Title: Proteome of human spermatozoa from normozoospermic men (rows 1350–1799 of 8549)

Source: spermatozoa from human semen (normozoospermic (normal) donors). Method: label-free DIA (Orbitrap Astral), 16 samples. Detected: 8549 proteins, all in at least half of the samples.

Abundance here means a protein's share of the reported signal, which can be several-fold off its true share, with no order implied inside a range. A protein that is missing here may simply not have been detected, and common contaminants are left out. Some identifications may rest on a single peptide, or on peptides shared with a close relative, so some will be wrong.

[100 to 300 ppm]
- ABCB6 [Q9NP58]
- ABHD16B [Q9H3Z7]
- ACACA [Q13085]
- ACADSB [P45954]
- ADAM7 [Q9H2U9]
- ALDH1A2 [O94788]
- ALDH4A1 [P30038]
- ALDH5A1 [P51649]
- ALG5 [Q9Y673]
- ANKEF1 [Q9NU02]
- AP1M1 [Q9BXS5]
- APOA4 [P06727]
- ARPC3 [O15145]
- ATAD3A [Q9NVI7]
- ATP5IF1 [Q9UII2]
- BAG2 [O95816]
- BCAT2 [O15382]
- BRI3BP [Q8WY22]
- BRK1 [Q8WUW1]
- C2orf88 [Q9BSF0]
- CALU [O43852]
- CAMK1 [Q14012]
- CAMK2B [Q13554]
- CARHSP1 [Q9Y2V2]
- CATSPERD [Q86XM0]
- CBR3 [O75828]
- CCDC40 [Q4G0X9]
- CCDC65 [Q8IXS2]
- CCDC7 [Q96M83]
- CCT8L2 [Q96SF2]
- CD81 [P60033]
- CFAP206 [Q8IYR0]
- CFAP251 [Q8TBY9]
- CFAP44 [Q96MT7]
- CFAP91 [Q7Z4T9]
- CHDH [Q8NE62]
- CIAPIN1 [Q6FI81]
- CIMIP4 [O43247]
- CKMT1A [P12532]
- CLGN [O14967]
- CMPK2 [Q5EBM0]
- CNPY3 [Q9BT09]
- COG4 [Q9H9E3]
- COMT [P21964]
- COX6B1 [P14854]
- CRTAC1 [Q9NQ79]
- CSNK2A2 [P19784]
- CYB5A [P00167]
- DDX19A [Q9NUU7]
- DEFB129 [Q9H1M3]
- DMAC2L [Q99766]
- DNAH2 [Q9P225]
- DNAL1 [Q4LDG9]
- DPM3 [Q9P2X0]
- DRC1 [Q96MC2]
- DRC7 [Q8IY82]
- DYNLT1 [P63172]
- DYNLT2B [Q8WW35]
- EDDM3A [Q14507]
- EFCAB14 [O75071]
- EFCAB5 [A4FU69]
- EFR3A [Q14156]
- EML2 [O95834]
- ENTPD1 [P49961]
- ETFDH [Q16134]
- FAM174A [Q8TBP5]
- FDXR [P22570]
- FLAD1 [Q8NFF5]
- FOLH1 [Q04609]
- FSTL1 [Q12841]
- FXR1 [P51114]
- GAS6 [Q14393]
- GCA [P28676]
- GCSH [P23434]
- GDPD1 [Q8N9F7]
- GGPS1 [O95749]
- GLOD4 [Q9HC38]
- GMDS [O60547]
- GMPPA [Q96IJ6]
- GNAI2 [P04899]
- GOLT1B [Q9Y3E0]
- GPC4 [O75487]
- GPC6 [Q9Y625]
- GPD2 [P43304]
- GPS1 [Q13098]
- GRPEL1 [Q9HAV7]
- GSK3B [P49841]
- GSTT2B [P0CG30]
- H2BC11/H2BC17/H2BC3/… [P06899]
- HDHD5 [Q9BXW7]
- HEBP2 [Q9Y5Z4]
- HNRNPK [P61978]
- HNRNPM [P52272]
- HSD17B12 [Q53GQ0]
- HTATIP2 [Q9BUP3]
- IMMP2L [Q96T52]
- IPO7 [O95373]
- IQGAP2 [Q13576]
- JUND [P17535]
- KIAA2013 [Q8IYS2]
- KIF5C [O60282]
- KRT8 [P05787]
- LRRC34 [Q8IZ02]
- LSS [P48449]
- MANF [P55145]
- MAPK15 [Q8TD08]
- MED11 [Q9P086]
- MICOS10 [Q5TGZ0]
- MPO [P05164]
- MT-ND3 [P03897]
- MT-ND6 [P03923]
- MYCBPAP [Q8TBZ2]
- NADSYN1 [Q6IA69]
- NDUFA11 [Q86Y39]
- NHLRC2 [Q8NBF2]
- NOMO2 [Q5JPE7]
- NPIPB8/NPIPB9 [E9PQR5]
- NPNT [Q6UXI9]
- NUP58 [Q9BVL2]
- OXSR1 [O95747]
- PAEP [P09466]
- PARS2 [Q7L3T8]
- PDCD6 [O75340]
- PDPR [Q8NCN5]
- PEA15 [Q15121]
- PEBP4 [Q96S96]
- PHKB [Q93100]
- PLA2G2A [P14555]
- PMPCA [Q10713]
- PMVK [Q15126]
- PNPLA6 [Q8IY17]
- PPIL6 [Q8IXY8]
- PPP3CA [Q08209]
- PPP6R2 [O75170]
- PRCP [P42785]
- PREP [P48147]
- PRPS1 [P60891]
- PRPSAP2 [O60256]
- PRSS21 [Q9Y6M0]
- PRUNE1 [Q86TP1]
- PSME2 [Q9UL46]
- PTGR1 [Q14914]
- PTPN1 [P18031]
- PTRHD1 [Q6GMV3]
- QDPR [P09417]
- RAB3D [O95716]
- RAB4B [P61018]
- RBX1 [P62877]
- REG3G [Q6UW15]
- REXO2 [Q9Y3B8]
- RGS22 [Q8NE09]
- RIBC2 [Q9H4K1]
- RPL23 [P62829]
- RPL30 [P62888]
- RPL9 [P32969]
- RPS20 [P60866]
- RPS8 [P62241]
- SCAMP2 [O15127]
- SEC11C [Q9BY50]
- SEMA3C [Q99985]
- SIL1 [Q9H173]
- SLC30A1 [Q9Y6M5]
- SLC35B2 [Q8TB61]
- SMOC2 [Q9H3U7]
- SPATA31C2 [B4DYI2]
- SPMAP2 [Q9P2T0]
- SSNA1 [O43805]
- STX12 [Q86Y82]
- TARS1 [P26639]
- TBC1D21 [Q8IYX1]
- TEX11 [Q8IYF3]
- TEX29 [Q8N6K0]
- TFAM [Q00059]
- TIPRL [O75663]
- TLN1 [Q9Y490]
- TMPRSS12 [Q86WS5]
- TMX1 [Q9H3N1]
- TNPO2 [O14787]
- TOR1AIP1 [Q5JTV8]
- TSG101 [Q99816]
- TSPAN1 [O60635]
- TSPAN8 [P19075]
- TSSK1B [Q9BXA7]
- TUBB3 [Q13509]
- TXNDC2 [Q86VQ3]
- UCHL5 [Q9Y5K5]
- USP9X [Q93008]
- VAMP4 [O75379]
- VPS29 [Q9UBQ0]
- VPS4B [O75351]
- VRK3 [Q8IV63]
- WDR11 [Q9BZH6]
- XPO4 [Q9C0E2]
- YWHAH [Q04917]
- ZNRD2 [O60232]

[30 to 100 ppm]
- AASS [Q9UDR5]
- ABCE1 [P61221]
- ACOT7 [O00154]
- ACSL5 [Q9ULC5]
- ACTL7B [Q9Y614]
- ACTR2 [P61160]
- ADAMTS1 [Q9UHI8]
- ADPRS [Q9NX46]
- ADRM1 [Q16186]
- AGPAT2 [O15120]
- AGPS [O00116]
- ALDH1A1 [P00352]
- ANXA4 [P09525]
- ANXA7 [P20073]
- AOX1 [Q06278]
- AP2A2 [O94973]
- AP2M1 [Q96CW1]
- AP2S1 [P53680]
- APOA1 [P02647]
- APPL2 [Q8NEU8]
- ARFGEF1 [Q9Y6D6]
- ARL2 [P36404]
- ARMH1 [Q6PIY5]
- ASS1 [P00966]
- ATP6V0A1 [Q93050]
- ATP6V0D1 [P61421]
- ATP6V1E1 [P36543]
- ATRX [P46100]
- ATXN3L [Q9H3M9]
- BANF1 [O75531]
- BARHL1/BARHL2 [Q9BZE3]
- BCKDHB [P21953]
- BCS1L [Q9Y276]
- BDH1 [Q02338]
- BNIP1 [Q12981]
- C2orf74 [A8MZ97]
- CAB39 [Q9Y376]
- CACNA2D2 [Q9NY47]
- CACYBP [Q9HB71]
- CAD [P27708]
- CALCOCO1 [Q9P1Z2]
- CAMK2D [Q13557]
- CAPG [P40121]
- CAPN11 [Q9UMQ6]
- CATSPERB [Q9H7T0]
- CCDC42 [Q96M95]
- CCS [O14618]
- CEP135 [Q66GS9]
- CFAP119 [A1A4V9]
- CFAP210 [Q0VFZ6]
- CIMAP1C [Q8IXM7]
- CKLF [Q9UBR5]
- COG7 [P83436]
- COPE [O14579]
- COPG2 [Q9UBF2]
- CPM [P14384]
- CRELD2 [Q6UXH1]
- CRISPLD2 [Q9H0B8]
- CSNK1G1 [Q9HCP0]
- CTDNEP1 [O95476]
- CTSB [P07858]
- CUL2 [Q13617]
- CYB5D1 [Q6P9G0]
- CYFIP1 [Q7L576]
- DAZAP1 [Q96EP5]
- DCAF7 [P61962]
- DDX1 [Q92499]
- DGLUCY [Q7Z3D6]
- DHRS7B [Q6IAN0]
- DHX9 [Q08211]
- DNAI4 [Q5VTH9]
- DNM1L [O00429]
- DPEP1 [P16444]
- DYNC1LI1 [Q9Y6G9]
- DZIP3 [Q86Y13]
- EBP [Q15125]
- EDC3 [Q96F86]
- EDIL3 [O43854]
- EIF2B3 [Q9NR50]
- EIF3D [O15371]
- EIF4G2 [P78344]
- EIF5 [P55010]
- EML4 [Q9HC35]
- ENOSF1 [Q7L5Y1]
- ENPP3 [O14638]
- EZR [P15311]
- FAF1 [Q9UNN5]
- FAM114A2 [Q9NRY5]
- FBXO2 [Q9UK22]
- FLOT2 [Q14254]
- GALK2 [Q01415]
- GCDH [Q92947]
- GDE1 [Q9NZC3]
- GDF5-AS1 [Q5U4N7]
- GLRX5 [Q86SX6]
- GRK3 [P35626]
- GSK3A [P49840]
- GSTCD [Q8NEC7]
- GSTT1 [P30711]
- GSTZ1 [O43708]
- H1-7 [Q75WM6]
- HACD3 [Q9P035]
- HAUS4 [Q9H6D7]
- HBG1 [P69891]
- HDHD2 [Q9H0R4]
- HEXB [P07686]
- HIP1 [O00291]
- HNRNPH1 [P31943]
- HOOK1 [Q9UJC3]
- IDI1 [Q13907]
- IFT140 [Q96RY7]
- IFT70B [Q8N4P2]
- IL16 [Q14005]
- INTS11 [Q5TA45]
- IQCC [Q4KMZ1]
- IQCD [Q96DY2]
- IQCF6 [A8MYZ5]
- IQCG [Q9H095]
- IQUB [Q8NA54]
- IST1 [P53990]
- ISYNA1 [Q9NPH2]
- KCNU1 [A8MYU2]
- KRT18 [P05783]
- LAMC1 [P11047]
- LCMT1 [Q9UIC8]
- LRGUK [Q96M69]
- LRP1B [Q9NZR2]
- LYZL1 [Q6UWQ5]
- MAMDC2 [Q7Z304]
- MAP2K2 [P36507]
- MAP3K4 [Q9Y6R4]
- MAPK1 [P28482]
- MAPK3 [P27361]
- MARCHF10 [Q8NA82]
- MATN2 [O00339]
- MECR [Q9BV79]
- MESD [Q14696]
- MLYCD [O95822]
- MMS19 [Q96T76]
- MMUT [P22033]
- MROH1 [Q8NDA8]
- MSTO1 [Q9BUK6]
- MTHFD1 [P11586]
- MVK [Q03426]
- MVP [Q14764]
- MYH14 [Q7Z406]
- MYH15 [Q9Y2K3]
- MYO1C [O00159]
- MYOF [Q9NZM1]
- NAE1 [Q13564]
- NAP1L4 [Q99733]
- NDRG2 [Q9UN36]
- NDST1 [P52848]
- NDUFA8 [P51970]
- NDUFB10 [O96000]
- NDUFB8 [O95169]
- NDUFB9 [Q9Y6M9]
- NDUFS8 [O00217]
- NEDD4L [Q96PU5]
- NEFH [P12036]
- NIPSNAP3A [Q9UFN0]
- NPIPB5/NPIPB4/NPIPB12 [A8MRT5]
- NPLOC4 [Q8TAT6]
- NUDT2 [P50583]
- NUDT4 [Q9NZJ9]
- NUP160 [Q12769]
- NUP88 [Q99567]
- OSBP [P22059]
- PADI2 [Q9Y2J8]
- PAPSS2 [O95340]
- PCYT1A [P49585]
- PCYT1B [Q9Y5K3]
- PDK3 [Q15120]
- PDXDC1 [Q6P996]
- PEX16 [Q9Y5Y5]
- PLA2G7 [Q13093]
- PLAA [Q9Y263]
- PNPT1 [Q8TCS8]
- PPCS [Q9HAB8]
- PPFIBP2 [Q8ND30]
- PPP2R5A [Q15172]
- PRKAG1 [P54619]
- PRNP [P04156]
- PSD3 [Q9NYI0]
- PSMB4 [P28070]
- PSMD14 [O00487]
- RAB4A [P20338]
- RAB5B [P61020]
- RAB8A [P61006]
- RAF1 [P04049]
- RALGAPB [Q86X10]
- RCC1 [P18754]
- RDH14 [Q9HBH5]
- RELCH [Q9P260]
- RIPOR2 [Q9Y4F9]
- RNASE13 [Q5GAN3]
- RPL13 [P26373]
- RPL19 [P84098]
- RPL23A [P62750]
- RPL28 [P46779]
- RPL38 [P63173]
- RPS10 [P46783]
- RTCA [O00442]
- RTN3 [O95197]
- RTN4 [Q9NQC3]
- SAAL1 [Q96ER3]
- SCRN1 [Q12765]
- SEC23IP [Q9Y6Y8]
- SELENBP1 [Q13228]
- SH3GLB2 [Q9NR46]
- SKIC3 [Q6PGP7]
- SLC25A12 [O75746]
- SLC25A15 [Q9Y619]
- SLC25A2 [Q9BXI2]
- SLC25A35 [Q3KQZ1]
- SLC25A42 [Q86VD7]
- SLC35A4 [L0R6Q1]
- SMCP [P49901]
- SPAG17 [Q6Q759]
- SPATA17 [Q96L03]
- SPATA31E1 [Q6ZUB1]
- SRI [P30626]
- SSR3 [Q9UNL2]
- STKLD1 [Q8NE28]
- SUCLG2 [Q96I99]
- SYVN1 [Q86TM6]
- TARS3 [A2RTX5]
- TBC1D15 [Q8TC07]
- TBC1D17 [Q9HA65]
- TBC1D25 [Q3MII6]
- TBCB [Q99426]
- TBCD [Q9BTW9]
- TBCEL [Q5QJ74]
- TIMM50 [Q3ZCQ8]
- TLE1 [Q04724]
- TMCO1 [Q9UM00]
- TMEM209 [Q96SK2]
- TMEM38B [Q9NVV0]
- TMEM43 [Q9BTV4]
- TOMM34 [Q15785]
- TPMT [P51580]
- TSNAXIP1 [Q2TAA8]
- TSSK4 [Q6SA08]
- TTC38 [Q5R3I4]
- TTC39A [Q5SRH9]
- TUBB2A [Q13885]
- TUBG1 [P23258]
- TXNRD1 [Q16881]
- UBE2K [P61086]
- UBXN11 [Q5T124]
- VTA1 [Q9NP79]
- WDR64 [B1ANS9]
- WFDC11 [Q8NEX6]
- WIPI2 [Q9Y4P8]
- ZDHHC3 [Q9NYG2]